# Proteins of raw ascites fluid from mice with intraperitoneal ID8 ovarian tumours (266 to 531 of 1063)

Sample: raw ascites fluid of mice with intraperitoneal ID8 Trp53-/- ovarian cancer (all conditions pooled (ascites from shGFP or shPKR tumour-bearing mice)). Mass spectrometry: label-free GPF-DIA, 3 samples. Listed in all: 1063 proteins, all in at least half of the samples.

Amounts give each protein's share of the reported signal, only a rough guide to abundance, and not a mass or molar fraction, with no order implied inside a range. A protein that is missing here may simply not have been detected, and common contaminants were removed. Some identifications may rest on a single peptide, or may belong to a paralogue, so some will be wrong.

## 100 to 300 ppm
Symbol,Accession,Description
Ace,P09470,Angiotensin-converting enzyme
Blvra,Q9CY64,Biliverdin reductase A
C2,P21180,Complement C2
Ca1,P13634,Carbonic anhydrase 1
Chil3,O35744,Chitinase-like protein 3
Clec11a,O88200,C-type lectin domain family 11 member A
Ctbs,Q8R242,Di-N-acetylchitobiase
Ctsb,P10605,Cathepsin B
Ctsd,P18242,Cathepsin D
Ctss,O70370,Cathepsin S
Eef2,P58252,Elongation factor 2
Efemp1,Q8BPB5,EGF-containing fibulin-like extracellular matrix protein 1
F13b,Q07968,Coagulation factor XIII B chain
Habp2,Q8K0D2,Factor VII-activating protease
Hmgn5,Q9JL35,High mobility group nucleosome-binding domain-containing protein 5
Hsp90aa1,P07901,Heat shock protein HSP 90-alpha
Il18bp,Q9Z0M9,Interleukin-18-binding protein
Isg15,Q64339,Ubiquitin-like protein ISG15
Lcp1,Q61233,Plastin-2
Lpl,P11152,Lipoprotein lipase
Lrrc7,Q80TE7,Leucine-rich repeat-containing protein 7
Lyve1,Q8BHC0,Lymphatic vessel endothelial hyaluronic acid receptor 1
Masp1,P98064,Mannan-binding lectin serine protease 1
Me1,P06801,NADP-dependent malic enzyme
Mmp2,P33434,72 kDa type IV collagenase
P01800,P01800,Ig heavy chain V-III region T957
Pam,P97467,Peptidyl-glycine alpha-amidating monooxygenase
Psma6,Q9QUM9,Proteasome subunit alpha type-6
Psma7,Q9Z2U0,Proteasome subunit alpha type-7
Psmb4,P99026,Proteasome subunit beta type-4
Ran,P62827,GTP-binding nuclear protein Ran
Rap1b,Q99JI6,Ras-related protein Rap-1b
S100a6,P14069,Protein S100-A6
Serpina3c,P29621,Serine protease inhibitor A3C
Slc4a1,P04919,Band 3 anion transport protein
Vat1,Q62465,Synaptic vesicle membrane protein VAT-1 homolog
Vcl,Q64727,Vinculin
Vim,P20152,Vimentin
Ywhaz,P63101,14-3-3 protein zeta/delta

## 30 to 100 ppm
Gene name,Accession,Name
A1bg,Q19LI2,Alpha-1B-glycoprotein
A2m,Q6GQT1,Alpha-2-macroglobulin-P
Acot7,Q91V12,Cytosolic acyl coenzyme A thioester hydrolase
Actn4,P57780,Alpha-actinin-4
Actr2,P61161,Actin-related protein 2
Actr3,Q99JY9,Actin-related protein 3
Adgrg1,Q8K209,Adhesion G-protein coupled receptor G1
Aebp1,Q640N1,Adipocyte enhancer-binding protein 1
Ahcy,P50247,Adenosylhomocysteinase
Akr1b1,P45376,Aldo-keto reductase family 1 member B1
Alg8,Q6P8H8,"Dolichyl pyrophosphate Glc1Man9GlcNAc2 alpha-1,3-glucosyltransferase"
Amy1,P00687,Alpha-amylase 1
Apoc2,Q05020,Apolipoprotein C-II
Apoc4,Q61268,Apolipoprotein C-IV
Arf5,P84084,ADP-ribosylation factor 5
Arg1,Q61176,Arginase-1
Arhgdia,Q99PT1,Rho GDP-dissociation inhibitor 1
Arhgef12,Q8R4H2,Rho guanine nucleotide exchange factor 12
Arpc1b,Q9WV32,Actin-related protein 2/3 complex subunit 1B
Arpc5,Q9CPW4,Actin-related protein 2/3 complex subunit 5
Axl,Q00993,Tyrosine-protein kinase receptor UFO
B4galt1,P15535,"Beta-1,4-galactosyltransferase 1"
Bche,Q03311,Cholinesterase
Blmh,Q8R016,Bleomycin hydrolase
Bpifa2,P07743,BPI fold-containing family A member 2
Brd2,Q7JJ13,Bromodomain-containing protein 2
C1qtnf12,Q8R2Z0,Adipolin
C4bpa,P08607,C4b-binding protein
Calr,P14211,Calreticulin
Capza2,P47754,F-actin-capping protein subunit alpha-2
Cat,P24270,Catalase
Cd14,P10810,Monocyte differentiation antigen CD14
Cd93,O89103,Complement component C1q receptor
Cdh5,P55284,Cadherin-5
Ces2e,Q8BK48,Pyrethroid hydrolase Ces2e
Cfl1,P18760,Cofilin-1
Chga,P26339,Chromogranin-A
Cilp,Q66K08,Cartilage intermediate layer protein 1
Ckap5,A2AGT5,Cytoskeleton-associated protein 5
Clic1,Q9Z1Q5,Chloride intracellular channel protein 1
Col15a1,O35206,Collagen alpha-1(XV) chain
Col4a2,P08122,Collagen alpha-2(IV) chain
Col6a1,Q04857,Collagen alpha-1(VI) chain
Cotl1,Q9CQI6,Coactosin-like protein
Cpe,Q00493,Carboxypeptidase E
Cpne3,Q8BT60,Copine-3
Cst3,P21460,Cystatin-C
Ctrb1,Q9CR35,Chymotrypsinogen B
Ctsl,P06797,Procathepsin L
Ctsz,Q9WUU7,Cathepsin Z
Cycs,P62897,"Cytochrome c, somatic"
Cyrib,Q921M7,CYFIP-related Rac1 interactor B
Dag1,Q62165,Dystroglycan 1
Ddx39b,Q9Z1N5,Spliceosome RNA helicase Ddx39b
Dnpep,Q9Z2W0,Aspartyl aminopeptidase
Dpysl2,O08553,Dihydropyrimidinase-related protein 2
Dsg2,O55111,Desmoglein-2
Eef1b,O70251,Elongation factor 1-beta
Eef1d,P57776,Elongation factor 1-delta
Eef1g,Q9D8N0,Elongation factor 1-gamma
Efemp2,Q9WVJ9,EGF-containing fibulin-like extracellular matrix protein 2
Eif4a1,P60843,Eukaryotic initiation factor 4A-I
Eif5a,P63242,Eukaryotic translation initiation factor 5A-1
Elp1,Q7TT37,Elongator complex protein 1
Emilin1,Q99K41,EMILIN-1
Esd,Q9R0P3,S-formylglutathione hydrolase
Ext1,P97464,Exostosin-1
Ext2,P70428,Exostosin-2
Extl2,Q9ES89,Exostosin-like 2
Ezr,P26040,Ezrin
F5,O88783,Coagulation factor V
F9,P16294,Coagulation factor IX
Flna,Q8BTM8,Filamin-A
Flnb,Q80X90,Filamin-B
Flt4,P35917,Vascular endothelial growth factor receptor 3
Fstl1,Q62356,Follistatin-related protein 1
Gda,Q9R111,Guanine deaminase
Gdi2,Q61598,Rab GDP dissociation inhibitor beta
Gfus,P23591,GDP-L-fucose synthase
Ggh,Q9Z0L8,Gamma-glutamyl hydrolase
Glycam1,Q02596,Glycosylation-dependent cell adhesion molecule 1
Gnptg,Q6S5C2,N-acetylglucosamine-1-phosphotransferase subunit gamma
Got1,P05201,"Aspartate aminotransferase, cytoplasmic"
Gpc1,Q9QZF2,Glypican-1
Gpi,P06745,Glucose-6-phosphate isomerase
Gpx1,P11352,Glutathione peroxidase 1
Grn,P28798,Progranulin
Gsr,P47791,"Glutathione reductase, mitochondrial"
Gss,P51855,Glutathione synthetase
Gstm1,P10649,Glutathione S-transferase Mu 1
Gsto1,O09131,Glutathione S-transferase omega-1
H2-K1,P01901,"H-2 class I histocompatibility antigen, K-B alpha chain"
H2ac20/Hist2h2aa1/H2aj,Q64523,Histone H2A type 2-C
H3c1/H3c2,P68433,Histone H3.1
Hgfac,Q9R098,Hepatocyte growth factor activator serine protease
Hnrnpa2b1,O88569,Heterogeneous nuclear ribonucleoproteins A2/B1
Hsp90b1,P08113,Endoplasmin
Hspa4,Q61316,Heat shock 70 kDa protein 4
Hspa5,P20029,Endoplasmic reticulum chaperone BiP
Hspd1,P63038,"60 kDa heat shock protein, mitochondrial"
Igfbp4,P47879,Insulin-like growth factor-binding protein 4
Igfbp6,P47880,Insulin-like growth factor-binding protein 6
Igh-VJ558,P01758,Ig heavy chain V region 108A
Ighv1-61,P01749,Ig heavy chain V region 3
Igsf3,Q6ZQA6,Immunoglobulin superfamily member 3
Il18r1,Q61098,Interleukin-18 receptor 1
Il2rg,P34902,Cytokine receptor common subunit gamma
Islr,Q6GU68,Immunoglobulin superfamily containing leucine-rich repeat protein
Isyna1,Q9JHU9,Inositol-3-phosphate synthase 1
Jup,Q02257,Junction plakoglobin
Khdrbs1,Q60749,"KH domain-containing, RNA-binding, signal transduction-associated protein 1"
Krt19,P19001,"Keratin, type I cytoskeletal 19"
Krt8,P11679,"Keratin, type II cytoskeletal 8"
Lamp2,P17047,Lysosome-associated membrane glycoprotein 2
Lcn2,P11672,Neutrophil gelatinase-associated lipocalin
Lgals3bp,Q07797,Galectin-3-binding protein
Lgals7,O54974,Galectin-7
Lman2,Q9DBH5,Vesicular integral-membrane protein VIP36
Lmna,P48678,Prelamin-A/C
Lonp1,Q8CGK3,"Lon protease homolog, mitochondrial"
Lox,P28301,Protein-lysine 6-oxidase
Lrp1,Q91ZX7,Prolow-density lipoprotein receptor-related protein 1
Lrrn4,P59383,Leucine-rich repeat neuronal protein 4
Ltbp1,Q8CG19,Latent-transforming growth factor beta-binding protein 1
Ltf,P08071,Lactotransferrin
Man2b1,O09159,Lysosomal alpha-mannosidase
Mcam,Q8R2Y2,Cell surface glycoprotein MUC18
Mrc1,Q61830,Macrophage mannose receptor 1
Myh9,Q8VDD5,Myosin-9
Myl6,Q60605,Myosin light polypeptide 6
Napsa,O09043,Napsin-A
Ncl,P09405,Nucleolin
Neo1,P97798,Neogenin
Nid1,P10493,Nidogen-1
Npm1,Q61937,Nucleophosmin
Ogn,Q62000,Mimecan
Olfml2b,Q3V1G4,Olfactomedin-like protein 2B
Olfml3,Q8BK62,Olfactomedin-like protein 3
P01629,P01629,Ig kappa chain V-II region 2S1.3
P01634,P01634,Ig kappa chain V-V region MOPC 21
P01652,P01652,Ig kappa chain V-V region J606
P01665,P01665,Ig kappa chain V-III region PC 7043
P01667,P01667,Ig kappa chain V-III region PC 6308
P01819,P01819,Ig heavy chain V region MOPC 141
P03976,P03976,Ig kappa chain V-II region 17S29.1
P4hb,P09103,Protein disulfide-isomerase
Park7,Q99LX0,Parkinson disease protein 7 homolog
Pdgfc,Q8CI19,Platelet-derived growth factor C
Pebp1,P70296,Phosphatidylethanolamine-binding protein 1
Pepd,Q11136,Xaa-Pro dipeptidase
Pgam1,Q9DBJ1,Phosphoglycerate mutase 1
Pgd,Q9DCD0,"6-phosphogluconate dehydrogenase, decarboxylating"
Phgdh,Q61753,D-3-phosphoglycerate dehydrogenase
Pi16,Q9ET66,Peptidase inhibitor 16
Pigr,O70570,Polymeric immunoglobulin receptor
Plxdc2,Q9DC11,Plexin domain-containing protein 2
Pnliprp1,Q5BKQ4,Inactive pancreatic lipase-related protein 1
Pnp,P23492,Purine nucleoside phosphorylase
Ppic,P30412,Peptidyl-prolyl cis-trans isomerase C
Prg4,Q9JM99,Proteoglycan 4
Proc,P33587,Vitamin K-dependent protein C
Procr,Q64695,Endothelial protein C receptor
Prpsap1,Q9D0M1,Phosphoribosyl pyrophosphate synthase-associated protein 1
Prss35,Q8C0F9,Inactive serine protease 35
Psma1,Q9R1P4,Proteasome subunit alpha type-1
Psma2,P49722,Proteasome subunit alpha type-2
Psma3,O70435,Proteasome subunit alpha type-3
Psma4,Q9R1P0,Proteasome subunit alpha type-4
Psma5,Q9Z2U1,Proteasome subunit alpha type-5
Psmb1,O09061,Proteasome subunit beta type-1
Psmb10,O35955,Proteasome subunit beta type-10
Psmb2,Q9R1P3,Proteasome subunit beta type-2
Psmb3,Q9R1P1,Proteasome subunit beta type-3
Psmb6,Q60692,Proteasome subunit beta type-6
Psmb7,P70195,Proteasome subunit beta type-7
Psmb8,P28063,Proteasome subunit beta type-8
Psmb9,P28076,Proteasome subunit beta type-9
Psmd14,O35593,26S proteasome non-ATPase regulatory subunit 14
Psme1,P97371,Proteasome activator complex subunit 1
Psme2,P97372,Proteasome activator complex subunit 2
Ptms,Q9D0J8,Parathymosin
Pygb,Q8CI94,"Glycogen phosphorylase, brain form"
Pygo1,Q9D0P5,Pygopus homolog 1
QNG1,G3X8U3,Queuosine 5'-phosphate N-glycosylase/hydrolase
Rab11b,P46638,Ras-related protein Rab-11B
Rab1a,P62821,Ras-related protein Rab-1A
Rac1,P63001,Ras-related C3 botulinum toxin substrate 1
Rassf8,Q8CJ96,Ras association domain-containing protein 8
Relt,Q8BX43,Tumor necrosis factor receptor superfamily member 19L
Rpl12,P35979,Large ribosomal subunit protein uL11
Rplp2,P99027,Large ribosomal subunit protein P2
Rps15a,P62245,Small ribosomal subunit protein uS8
Saa2,P05367,Serum amyloid A-2 protein
Selenbp1,P17563,Methanethiol oxidase
Selenop,P70274,Selenoprotein P
Serpina3b,Q8BYY9,Serine protease inhibitor A3B
Serpina7,P61939,Thyroxine-binding globulin
Serpinb6,Q60854,Serpin B6
Slc3a2,P10852,Amino acid transporter heavy chain SLC3A2
Snca,O55042,Alpha-synuclein
Sparc,P07214,SPARC
Spon1,Q8VCC9,Spondin-1
St13,Q99L47,Hsc70-interacting protein
Svep1,A2AVA0,"Sushi, von Willebrand factor type A, EGF and pentraxin domain-containing protein 1"
Taldo1,Q93092,Transaldolase
Tcn2,O88968,Transcobalamin-2
Tkt,P40142,Transketolase
Tln1,P26039,Talin-1
Tmsb4x,P20065,Thymosin beta-4
Tnc,Q80YX1,Tenascin
Tpi1,P17751,Triosephosphate isomerase
Tpm3,P21107,Tropomyosin alpha-3 chain
Tpm4,Q6IRU2,Tropomyosin alpha-4 chain
Tubb2a,Q7TMM9,Tubulin beta-2A chain
Vasn,Q9CZT5,Vasorin
Vwf,Q8CIZ8,von Willebrand factor
Wdr1,O88342,WD repeat-containing protein 1
Wdr3,Q8BHB4,WD repeat-containing protein 3
Wnt11,P48615,Protein Wnt-11
Wwp1,Q8BZZ3,NEDD4-like E3 ubiquitin-protein ligase WWP1

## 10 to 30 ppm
Id,Protein id,Protein name
Daam2,Q80U19,Disheveled-associated activator of morphogenesis 2
Klk1,P15947,Kallikrein-1
Npepps,Q11011,Puromycin-sensitive aminopeptidase
Nutf2,P61971,Nuclear transport factor 2
P01646,P01646,Ig kappa chain V-V region HP 123E6
Pkhd1l1,Q80ZA4,Fibrocystin-L
Ptgds,O09114,Prostaglandin-H2 D-isomerase